**PP_4260 FixH family protein, Pseudomonas putida**

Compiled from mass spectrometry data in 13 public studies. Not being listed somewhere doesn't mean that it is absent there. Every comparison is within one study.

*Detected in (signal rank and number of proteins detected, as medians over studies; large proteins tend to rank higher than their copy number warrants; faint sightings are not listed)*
- cultured cells  #900 of 2000 (13 studies, middle half 740 to 1200)

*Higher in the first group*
- gacA deletion vs parent strain [engineered Pseudomonas putida KT2440 strain 2162 cells]: 1.6-fold (n=4)
- CRISPRi PP_0368+PP_0751+PP_0812 vs control strain [Pseudomonas putida KT2440 CRISPRi strains engineered for isoprenol production]: 2.2-fold (n=3)
- CRISPRi PP_0368+PP_0751+PP_0813 vs control strain [Pseudomonas putida KT2440 CRISPRi strains engineered for isoprenol production]: 2.3-fold (n=3)
- CRISPRi PP_0368+PP_0812+PP_0813+PP_0815 vs control strain [Pseudomonas putida KT2440 CRISPRi strains engineered for isoprenol production]: 2.2-fold (n=3)
- CRISPRi PP_0368+PP_0812+PP_0814 vs control strain [Pseudomonas putida KT2440 CRISPRi strains engineered for isoprenol production]: 2.3-fold (n=3); this study has 4 more such comparisons
- 50 uM PQQ vs DMSO, start-phase culture [Pseudomonas putida KT2440 cells]: 2-fold (n=4)

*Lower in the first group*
- p-coumarate added to D-alanine and L-malate vs D-alanine and L-malate alone [engineered Pseudomonas putida KT2440 strain grown in M9 minimal medium]: 1.7-fold (n=3)
- isoprenol vs no isoprenol [Pseudomonas putida KT2440 strain HGL0500 cultured in M9 glucose medium]: 8.1-fold (n=3)
- isoprenol vs no isoprenol [Pseudomonas putida KT2440 strain HGL0638 cultured in M9 glucose medium]: 14-fold (n=3)